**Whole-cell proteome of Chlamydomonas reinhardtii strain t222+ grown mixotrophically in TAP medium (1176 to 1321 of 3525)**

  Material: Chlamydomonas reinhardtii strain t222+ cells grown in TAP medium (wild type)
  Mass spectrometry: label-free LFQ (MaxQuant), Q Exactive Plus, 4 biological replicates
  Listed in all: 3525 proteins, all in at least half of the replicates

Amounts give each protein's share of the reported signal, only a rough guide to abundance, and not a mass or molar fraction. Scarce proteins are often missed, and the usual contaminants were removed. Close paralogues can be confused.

Gene,Accession,Protein name,Share (ppm),Found in
PDE14,CHLRE_07g342350v5,"3,5-cyclic-nucleotide phosphodiesterase___(1 of 5) K13293 - cAMP-specific phosphodiesterase 4 (PDE4)",79,4/4
FAP160,CHLRE_03g185500v5,Diphosphoinositol Pentakisphosphate Kinase___(1 of 2) 2.7.4.24 - Diphosphoinositol-pentakisphosphate kinase / PP-IP(5) kinase,78,4/4
PDE19,CHLRE_13g603000v5,"3,5-cyclic-nucleotide phosphodiesterase___(1 of 15) 3.1.4.53 - 3,5-cyclic-AMP phosphodiesterase / cAMP-specific phosphodiesterase",78,4/4
CHLRE_12g494100v5,CHLRE_12g494100v5,"Pre-mRNA splicing factor___(1 of 1) K12828 - splicing factor 3B subunit 1 (SF3B1, SAP155)",78,4/4
RPN11,CHLRE_01g011500v5,"26S proteasome regulatory subunit___(1 of 1) K03030 - 26S proteasome regulatory subunit N11 (PSMD14, RPN11, POH1)",78,4/4
PYK5,CHLRE_02g147900v5,Pyruvate kinase___(1 of 3) PTHR11817:SF4 - PYRUVATE KINASE,78,4/4
EZY7,CHLRE_06g258850v5,Early zygote expressed protein___(1 of 4) PF04232 - Stage V sporulation protein S (SpoVS) (SpoVS),78,4/4
CHLRE_07g352800v5,CHLRE_07g352800v5,(1 of 1) PTHR35460:SF1 - TRANSLATION ELONGATION FACTOR EF-1 ALPHA,78,4/4
FHL3,CHLRE_07g352350v5,FtsH-like ATPase___(1 of 6) K03798 - cell division protease FtsH,78,4/4
CHLRE_12g553100v5,CHLRE_12g553100v5,(1 of 1) PTHR15598 - AUTOANTIGEN RCD8,78,4/4
CHLRE_03g153450v5,CHLRE_03g153450v5,//unknown protein//,78,4/4
GUN4,CHLRE_05g246800v5,"Tetrapyrrole-binding protein, chloroplast precursor___(1 of 1) PTHR34800:SF1 - TETRAPYRROLE-BINDING PROTEIN, CHLOROPLASTIC",78,4/4
CHLRE_03g144707v5,CHLRE_03g144707v5,"phosphoglucomutase (alpha-D-glucose-1,6-bisphosphate-dependent)",77,4/4
SMP4,CHLRE_10g453450v5,"Small nuclear ribonucleoprotein SmD2___(1 of 1) K11096 - small nuclear ribonucleoprotein D2 (SNRPD2, SMD2)",77,4/4
USP,CHLRE_14g621751v5,Wide substrate-specificity UDP-sugar pyrophosphorylase___(1 of 1) 2.7.7.64 - UTP-monosaccharide-1-phosphate uridylyltransferase / USP,77,4/4
CHLRE_14g624201v5,CHLRE_14g624201v5,"(1 of 1) PTHR10438:SF247 - THIOREDOXIN-LIKE PROTEIN CDSP32, CHLOROPLASTIC",77,4/4
PGL2,CHLRE_08g370650v5,6-phosphogluconolactonase___(1 of 2) 3.1.1.31 - 6-phosphogluconolactonase,77,4/4
CHLRE_11g467778v5,CHLRE_11g467778v5,"(1 of 1) K00761 - uracil phosphoribosyltransferase (upp, UPRT)",76,4/4
FAP380,CHLRE_01g010400v5,Flagellar Associated Membrane Protein 380,76,4/4
TBA1,CHLRE_13g578750v5,Translation factor for chloroplast psbA mRNA___(1 of 1) K00207 - dihydropyrimidine dehydrogenase (NADP+) (DPYD),76,4/4
CHLRE_09g410050v5,CHLRE_09g410050v5,Sodium/potassium exporting P-type ATPase 1,76,4/4
CHLRE_17g710100v5,CHLRE_17g710100v5,"(1 of 1) K14863 - ribosome biogenesis protein YTM1 (YTM1, WDR12)",76,4/4
FAP23,CHLRE_01g005850v5,"Cobalamin adenosyltransferase___(1 of 1) 2.5.1.17 - Cob(I)yrinic acid a,c-diamide adenosyltransferase / Cob(I)alamin adenosyltransferase",76,4/4
CHLRE_03g202113v5,CHLRE_03g202113v5,(1 of 1) 6.3.2.6 - Phosphoribosylaminoimidazolesuccinocarboxamide synthase / SAICARs,76,4/4
CHLRE_03g189500v5,CHLRE_03g189500v5,(1 of 3) K03574 - 8-oxo-dGTP diphosphatase,76,4/4
CHLRE_09g393136v5,CHLRE_09g393136v5,(1 of 1) PTHR22951 - CLATHRIN ASSEMBLY PROTEIN,76,4/4
PBD1,CHLRE_14g610950v5,"20S proteasome beta subunit D, type 2___(1 of 1) K02734 - 20S proteasome subunit beta 4 (PSMB2)",75,4/4
NTR3,CHLRE_07g355600v5,NADPH dependent thioredoxin reductase___(1 of 2) PTHR22912//PTHR22912:SF183 - DISULFIDE OXIDOREDUCTASE // SUBFAMILY NOT NAMED,75,4/4
CHLRE_06g255400v5,CHLRE_06g255400v5,"(1 of 1) K12857 - Prp8 binding protein (SNRNP40, PRP8BP)",75,4/4
TEF18,CHLRE_07g319100v5,Glutathione S-transferase-related protein___(1 of 1) 5.3.99.3 - Prostaglandin-E synthase / Prostaglandin-H(2) E-isomerase,75,4/4
CHLRE_26g756797v5,CHLRE_26g756797v5,(1 of 1) K02732 - 20S proteasome subunit beta 6 (PSMB1),75,4/4
CHLRE_01g027550v5,CHLRE_01g027550v5,"(1 of 3) PTHR24291//PTHR24291:SF54 - FAMILY NOT NAMED // PROTEIN LUTEIN DEFICIENT 5, CHLOROPLASTIC",74,4/4
CHLRE_07g341550v5,CHLRE_07g341550v5,Similar to HSP20-like Chaperones___(1 of 1) PTHR22932 - TELOMERASE-BINDING PROTEIN P23 HSP90 CO-CHAPERONE,74,4/4
ULP1,CHLRE_01g051500v5,//unknown protein//,74,4/4
CHLRE_06g307450v5,CHLRE_06g307450v5,"SF3A1 splicing factor 3a, subunit 1___(1 of 1) K12825 - splicing factor 3A subunit 1 (SF3A1, SAP114)",74,4/4
SEC23A,CHLRE_03g180850v5,COP-II coat subunit___(1 of 1) K14006 - protein transport protein SEC23 (SEC23),74,4/4
CHLRE_17g696850v5,CHLRE_17g696850v5,(1 of 2) K17279 - receptor expression-enhancing protein 5/6 (REEP5_6),74,4/4
SEC61G,Cre16.g680230.t1.1,"SEC61-gamma subunit of ER translocon___(1 of 1) K07342 - protein transport protein SEC61 subunit gamma and related proteins (SEC61G, SSS1, secE)",74,4/4
CHLRE_12g527550v5,CHLRE_12g527550v5,//unknown protein//,73,4/4
CHLRE_04g216950v5,CHLRE_04g216950v5,(1 of 1) 2.3.1.180 - Beta-ketoacyl-[acyl-carrier-protein] synthase III / KASIII,73,4/4
CLPR6,CHLRE_06g299650v5,inactive subunit of chloroplast ClpP complex___(1 of 3) PTHR10381//PTHR10381:SF24 - ATP-DEPENDENT CLP PROTEASE PROTEOLYTIC SUBUNIT // SUBFAMILY NOT NAMED,73,4/4
CHLRE_12g534250v5,CHLRE_12g534250v5,//unknown protein//,73,4/4
SHKF1,CHLRE_10g436350v5,Shikimate kinase___(1 of 1) 2.7.1.71 - Shikimate kinase,73,4/4
CPLD31,CHLRE_15g636050v5,"Conserved in the Plant Lineage and Diatoms___(1 of 2) PTHR35514:SF1 - THYLAKOID LUMENAL 15.0 KDA PROTEIN 2, CHLOROPLASTIC",73,4/4
CHLRE_03g199759v5,CHLRE_03g199759v5,(1 of 1) PTHR10972:SF96 - OXYSTEROL-BINDING PROTEIN,73,4/4
RSP1,Q27YU0,Flagellar radial spoke protein 1,73,4/4
GTR25,CHLRE_07g330100v5,Oligsaccharyl transferase STT3 subunit___(1 of 1) PTHR13872:SF23 - DOLICHYL-DIPHOSPHOOLIGOSACCHARIDE--PROTEIN GLYCOSYLTRANSFERASE SUBUNIT STT3B,73,4/4
POA6,CHLRE_06g304300v5,20S proteasome alpha subunit F___(1 of 1) K02725 - 20S proteasome subunit alpha 6 (PSMA1),73,4/4
DLA3,Cre06.g252550.t1.1,,72,4/4
ORF2971,Q32065,Uncharacterized 341.7 kDa protein in psbD-psbC intergenic region,72,4/4
CHLRE_02g101950v5,CHLRE_02g101950v5,tRNA (uracil-5)-methyltransferase___(1 of 1) K15332 - tRNA (uracil-5-)-methyltransferase,72,4/4
PKHD1,CHLRE_07g340450v5,"Similar to Fibrocystin___(1 of 1) PTHR11915//PTHR11915:SF310 - SPECTRIN/FILAMIN RELATED CYTOSKELETAL PROTEIN // PICKLED EGGS, ISOFORM A",72,4/4
rpoA,Q8HUH2,DNA-directed RNA polymerase subunit alpha,72,4/4
CHLRE_14g631600v5,CHLRE_14g631600v5,(1 of 1) 1.5.1.40 - 8-hydroxy-5-deazaflavin:NADPH oxidoreductase,72,4/4
CHLRE_01g001750v5,CHLRE_01g001750v5,peptidylprolyl isomerase,72,4/4
RAB23,CHLRE_06g262850v5,Small Rab-related GTPase___(1 of 1) K06234 - Ras-related protein Rab-23 (RAB23),72,4/4
CHLRE_06g278215v5,CHLRE_06g278215v5,(1 of 1) 3.1.2.4 - 3-hydroxyisobutyryl-CoA hydrolase,72,4/4
CHLRE_07g326800v5,CHLRE_07g326800v5,"Serine/threonine protein phosphatase 5-like, catalytic subunit___(1 of 1) PTHR11668:SF21 - SERINE/THREONINE-PROTEIN PHOSPHATASE 5",72,4/4
CGL43,CHLRE_03g148950v5,Putative RNA binding protein with S1 domain___(1 of 2) PTHR23270 - PROGRAMMED CELL DEATH PROTEIN 11 PRE-RRNA PROCESSING PROTEIN RRP5,72,4/4
CHLRE_01g054800v5,CHLRE_01g054800v5,(1 of 1) PTHR23339//PTHR23339:SF54 - TYROSINE SPECIFIC PROTEIN PHOSPHATASE AND DUAL SPECIFICITY PROTEIN PHOSPHATASE // PALADIN,71,4/4
CHLRE_02g074650v5,CHLRE_02g074650v5,(1 of 1) PTHR23244//PTHR23244:SF315 - KELCH REPEAT DOMAIN // SUBFAMILY NOT NAMED,71,4/4
THD1,CHLRE_02g073200v5,"Threonine deaminase___(1 of 1) K01754 - threonine dehydratase (E4.3.1.19, ilvA, tdcB)",71,4/4
CHLRE_06g278169v5,CHLRE_06g278169v5,//unknown protein//,71,4/4
SUI1A,CHLRE_06g298100v5,"Translation initiation protein___(1 of 1) K03113 - translation initiation factor 1 (EIF1, SUI1)",71,4/4
CHLRE_01g042200v5,CHLRE_01g042200v5,//unknown protein//,71,4/4
TEF29,CHLRE_01g007850v5,Uncharacterized protein,70,4/4
CHLRE_01g007600v5,CHLRE_01g007600v5,(1 of 2) 5.5.1.6 - Chalcone isomerase / Chalcone--flavanone isomerase,70,4/4
CHLRE_02g087600v5,CHLRE_02g087600v5,Uncharacterized protein,70,4/4
CHLRE_07g352650v5,CHLRE_07g352650v5,(1 of 2) PTHR23139//PTHR23139:SF58 - RNA-BINDING PROTEIN // SUBFAMILY NOT NAMED,70,4/4
ARG9,Cre06.g278163.t1.1,Acetylornithine aminotransferase___(1 of 1) 2.6.1.11 - Acetylornithine transaminase / Succinylornithine aminotransferase,70,4/4
NUOP1,CHLRE_13g571150v5,NADH:ubiquinone oxidoreductase 10 kDa subunit,70,4/4
CHLRE_03g179860v5,CHLRE_03g179860v5,tRNA-(m5C) methyltransferase___(1 of 1) 2.1.1.203 - tRNA (cytosine(34)-C(5))-methyltransferase,70,4/4
TSE2,CHLRE_07g313700v5,Glutamyl/glutaminyl-tRNA synthetase___(1 of 2) 6.1.1.17 - Glutamate--tRNA ligase / Glutamyl-tRNA synthetase,69,4/4
CHLRE_07g325755v5,CHLRE_07g325755v5,(1 of 1) PTHR33606:SF3 - PROTEIN YCII,69,4/4
CHLRE_01g016528v5,CHLRE_01g016528v5,(1 of 1) 4.2.1.109 - Methylthioribulose 1-phosphate dehydratase / 1-PMT-ribulose dehydratase,69,4/4
CHLRE_04g218150v5,CHLRE_04g218150v5,Phosphoprotein phosphatase 2C-related___(1 of 14) KOG0698 - Serine/threonine protein phosphatase,69,4/4
ATPVA3,CHLRE_04g220350v5,"Vacuolar ATP synthase subunit A___(1 of 3) K02154 - V-type H+-transporting ATPase subunit a (ATPeV0A, ATP6N)",69,4/4
CHLRE_01g024350v5,CHLRE_01g024350v5,(1 of 2) PTHR10766//PTHR10766:SF49 - TRANSMEMBRANE 9 SUPERFAMILY PROTEIN // SUBFAMILY NOT NAMED,69,4/4
CHLRE_02g082877v5,CHLRE_02g082877v5,"(1 of 2) K01875 - seryl-tRNA synthetase (SARS, serS)",69,4/4
CHLRE_03g193950v5,CHLRE_03g193950v5,"Ferredoxin Thioredoxin Reductase, catalytic chain___(1 of 1) 1.8.7.2 - Ferredoxin:thioredoxin reductase",69,4/4
CHLRE_03g194517v5,CHLRE_03g194517v5,//unknown protein//,69,4/4
SKP1,CHLRE_12g501200v5,"E3 ubiquitin ligase___(1 of 1) K03094 - S-phase kinase-associated protein 1 (SKP1, CBF3D)",69,4/4
CEP2,CHLRE_05g247851v5,Cysteine endopeptidase___(1 of 2) 3.4.22.14 - Actinidain / Actinidin,68,4/4
PHC43,CHLRE_07g330750v5,Pherophorin-chlamydomonas homolog 43___(1 of 70) PF12499 - Pherophorin (DUF3707),68,4/4
CHLRE_06g292500v5,CHLRE_06g292500v5,Uncharacterized protein,68,4/4
CHLRE_13g603850v5,CHLRE_13g603850v5,//unknown protein//,68,4/4
CHLRE_10g428050v5,CHLRE_10g428050v5,//unknown protein//,68,4/4
NTRC1,CHLRE_01g054150v5,NADPH-dependent thioredoxin reductase___(1 of 1) PTHR22912:SF48 - NADPH-DEPENDENT THIOREDOXIN REDUCTASE 3,68,4/4
CHLRE_12g507150v5,CHLRE_12g507150v5,//unknown protein//,68,4/4
CHLRE_01g036400v5,CHLRE_01g036400v5,Short-chain dehydrogenase/reductase___(1 of 1) 1.1.1.298 - 3-hydroxypropionate dehydrogenase (NADP(+)) / 3-hydroxypropanoate dehydrogenase (NADP(+)),68,3/4
CHLRE_13g576400v5,CHLRE_13g576400v5,aminotransferase related to 4-amino-4-deoxychorismate lyase___(1 of 1) 4.1.3.38 - Aminodeoxychorismate lyase / Enzyme X,68,4/4
CHLRE_06g273413v5,CHLRE_06g273413v5,(1 of 1) K14835 - ribosomal RNA methyltransferase Nop2,68,4/4
NURF55,CHLRE_12g523200v5,Nucleosome remodeling factor___(1 of 1) PTHR22850//PTHR22850:SF82 - WD40 REPEAT FAMILY // HISTONE-BINDING PROTEIN RBBP7,67,4/4
CHLRE_06g264050v5,CHLRE_06g264050v5,Ysc84 actin-binding domain-containing protein,67,4/4
CHLRE_10g456750v5,CHLRE_10g456750v5,dehydroascorbate reductase___(1 of 1) 1.8.5.1,67,4/4
IFT144,Cre13.g572700.t1.2,Intraflagellar transport protein 144___(1 of 1) PTHR14920:SF0 - WD REPEAT-CONTAINING PROTEIN 19,67,4/4
CGL78,CHLRE_12g490500v5,Conserved in the Green Lineage___(1 of 1) PF10674 - Protein of unknown function (DUF2488) (Ycf54),67,4/4
VPS26,CHLRE_09g414200v5,Subunit of Retromer complex___(1 of 1) K18466 - vacuolar protein sorting-associated protein 26 (VPS26),67,4/4
RFK2,CHLRE_01g025250v5,Riboflavin kinase___(1 of 1) PTHR22749//PTHR22749:SF2 - RIBOFLAVIN KINASE/FMN ADENYLYLTRANSFERASE // RIBOFLAVIN KINASE,67,4/4
EIF2X,CHLRE_08g375900v5,"Eukaryotic translation initiation factor 2 subunit 1, eIF2-alpha subunit___(1 of 1) K15026 - translation initiation factor 2A (EIF2A)",67,4/4
CHLRE_09g394547v5,CHLRE_09g394547v5,(1 of 4) 2.4.1.19 - Cyclomaltodextrin glucanotransferase / Cyclodextrin glycosyltransferase,67,4/4
SSNA1,Q9XF62,Microtubule nucleation factor SSNA1,67,4/4
GLYK1,CHLRE_12g542300v5,Glycerate kinase___(1 of 1) 2.7.1.31 - Glycerate 3-kinase,66,4/4
CHLRE_08g358950v5,CHLRE_08g358950v5,MICOS complex subunit MIC60,66,4/4
ISA3,CHLRE_03g207713v5,"Isoamylase, starch debranching enzyme___(1 of 1) PTHR10357:SF74 - ISOAMYLASE 3, CHLOROPLASTIC",66,4/4
GLD2,CHLRE_08g378150v5,"Glucose-6-phosphate dehydrogenase___(1 of 1) PTHR23429:SF3 - GLUCOSE-6-PHOSPHATE 1-DEHYDROGENASE 2, CHLOROPLASTIC-RELATED",66,4/4
CHLRE_10g437950v5,CHLRE_10g437950v5,"(1 of 1) 3.2.1.114 - Mannosyl-oligosaccharide 1,3-1,6-alpha-mannosidase / Mannosidase II",66,4/4
NDA3,CHLRE_05g232200v5,Mitochondrial NADH dehydrogenase___(1 of 1) PTHR22912:SF180 - 3-PHENYLPROPIONATE/CINNAMIC ACID DIOXYGENASE FERREDOXIN--NAD(+) REDUCTASE COMPONENT,66,4/4
CHLRE_06g279850v5,CHLRE_06g279850v5,Putative dehydrogenase___(1 of 1) PTHR14194//PTHR14194:SF78 - NITROGEN METABOLIC REGULATION PROTEIN NMR-RELATED // SUBFAMILY NOT NAMED,66,4/4
CHLRE_02g147302v5,CHLRE_02g147302v5,Aminotransferase class I/classII large domain-containing protein,66,4/4
CLPR2,CHLRE_16g682900v5,"inactive subunit of chloroplast ClpP complex___(1 of 1) PTHR10381:SF15 - ATP-DEPENDENT CLP PROTEASE PROTEOLYTIC SUBUNIT-RELATED PROTEIN 2, CHLOROPLASTIC",66,4/4
CHLRE_17g704850v5,CHLRE_17g704850v5,"(1 of 1) K00759 - adenine phosphoribosyltransferase (APRT, apt)",66,4/4
CHLRE_10g421300v5,CHLRE_10g421300v5,//unknown protein//,65,4/4
CHLRE_02g106850v5,CHLRE_02g106850v5,Uncharacterized protein,65,4/4
CHLRE_06g250450v5,CHLRE_06g250450v5,"Sodium:bile acid symporter___(1 of 5) K14347 - solute carrier family 10 (sodium/bile acid cotransporter), member 7 (SLC10A7, P7)",65,4/4
MEC1,CHLRE_12g503550v5,"2-C-methyl-D-erythritol 2,4-cyclodiphosphate synthase___(1 of 1) 4.6.1.12 - 2-C-methyl-D-erythritol 2,4-cyclodiphosphate synthase / MECDP-synthase",65,4/4
CHLRE_17g728100v5,CHLRE_17g728100v5,(1 of 2) K14664 - IAA-amino acid hydrolase,65,4/4
UGD1,Cre07.g357200.t1.2,Similar to UDP-Glucose Dehydrogenase___(1 of 3) 1.1.1.22 - UDP-glucose 6-dehydrogenase,65,4/4
CHLRE_17g706800v5,CHLRE_17g706800v5,(1 of 1) PTHR11080//PTHR11080:SF34 - PYRAZINAMIDASE/NICOTINAMIDASE // SUBFAMILY NOT NAMED,65,4/4
NUOB18,CHLRE_06g278188v5,NADH:ubiquinone oxidoreductase 10 kDa subunit___(1 of 1) K03963 - NADH dehydrogenase (ubiquinone) 1 beta subcomplex subunit 7 (NDUFB7),65,4/4
CHLRE_16g672300v5,CHLRE_16g672300v5,High mobility group protein___(1 of 1) PTHR13711//PTHR13711:SF182 - SWI/SNF-RELATED CHROMATIN BINDING PROTEIN // SUBFAMILY NOT NAMED,65,4/4
CHLRE_16g673550v5,CHLRE_16g673550v5,Methylthioribose-1-phosphate isomerase,64,4/4
CAM6,CHLRE_02g108900v5,Calmodulin-like protein,64,4/4
FAP6,CHLRE_01g030200v5,Flagellar Associated Protein 6___(1 of 1) PTHR13832:SF273 - PROTEIN TAP-1,64,4/4
FLVB,CHLRE_16g691800v5,thylakoid flavodiiron protein___(1 of 2) 1.5.3.22 - Coenzyme F420H(2) oxidase,64,4/4
UGP1,CHLRE_04g229700v5,"UDP-glucose pyrophosphorylase___(1 of 1) K00963 - UTP--glucose-1-phosphate uridylyltransferase (UGP2, galU, galF)",64,4/4
RAB6,CHLRE_01g047550v5,Small Rab-related GTPase___(1 of 1) K07893 - Ras-related protein Rab-6A (RAB6A),64,4/4
OHP2,CHLRE_06g251150v5,low CO2 and stress-induced one-helix protein,64,4/4
EIF5B2,Cre06.g251600.t1.2,Eukaryotic translation initiation factor 5___(1 of 1) K03262 - translation initiation factor 5 (EIF5),63,4/4
FAP154,CHLRE_08g362100v5,PAS Sensory Domain Flagellar Associated Protein 154___(1 of 28) PTHR31600//PTHR31600:SF2 - FAMILY NOT NAMED // TINY MACROCYSTS PROTEIN B-RELATED,63,4/4
CHLRE_04g217929v5,CHLRE_04g217929v5,(1 of 1) 1.8.2.1//1.8.3.1 - Sulfite dehydrogenase // Sulfite oxidase,63,4/4
RRA2,CHLRE_06g288500v5,Arabinosyl transferase on mono-arabinosylated hydroxyproline___(1 of 3) PTHR10994:SF3 - ARABINOSYLTRANSFERASE,63,4/4
CPLD52,CHLRE_13g608000v5,Conserved in the Plant Lineage and Diatoms___(1 of 1) PTHR10366//PTHR10366:SF389 - NAD DEPENDENT EPIMERASE/DEHYDRATASE // SUBFAMILY NOT NAMED,63,4/4
PHC5,CHLRE_05g238650v5,Pherophorin-chlamydomonas homolog 5___(1 of 70) PF12499 - Pherophorin (DUF3707),63,4/4
CHLRE_06g307600v5,CHLRE_06g307600v5,"Nucleosome assembly protein___(1 of 1) K11290 - template-activating factor I (SET, TAF1, I2PP2A)",63,4/4
RAD23,CHLRE_08g366400v5,"UV excision repair protein___(1 of 1) K10839 - UV excision repair protein RAD23 (RAD23, HR23)",63,4/4
CHLRE_14g610501v5,CHLRE_14g610501v5,Short-chain dehydrogenase/reductase___(1 of 1) KOG0725//KOG1205 - Reductases with broad range of substrate specificities // Predicted dehydrogenase,63,4/4
NRX1,CHLRE_02g094100v5,Nucleoredoxin___(1 of 3) K17609 - nucleoredoxin,62,4/4
ARH1,CHLRE_13g562550v5,,62,4/4
CHLRE_17g726050v5,CHLRE_17g726050v5,Similar to Ubiquitin-Specific Protease___(1 of 1) K11843 - ubiquitin carboxyl-terminal hydrolase 14,62,4/4
TSW1,CHLRE_12g522350v5,"Trryptophanyl-tRNA synthetase___(1 of 1) PTHR10055:SF1 - TRYPTOPHAN--TRNA LIGASE, CYTOPLASMIC",62,4/4
CHLRE_06g300750v5,CHLRE_06g300750v5,(1 of 1) K12874 - intron-binding protein aquarius (AQR),62,4/4
NFO2,CHLRE_17g727300v5,NADH:flavin oxidoreductase/NADH oxidase___(1 of 3) 1.3.1.42 - 12-oxophytodienoate reductase,62,4/4
FAP294,CHLRE_09g403900v5,Coiled-Coil Flagellar Associated Protein 294___(1 of 5) PF13391 - HNH endonuclease (HNH_2),62,4/4
CHLRE_03g146487v5,CHLRE_03g146487v5,"Exportin 1 related protein___(1 of 1) K14290 - exportin-1 (XPO1, CRM1)",62,4/4
FLVA,CHLRE_12g531900v5,thylakoid flavodiiron protein___(1 of 2) 1.5.3.22 - Coenzyme F420H(2) oxidase,62,4/4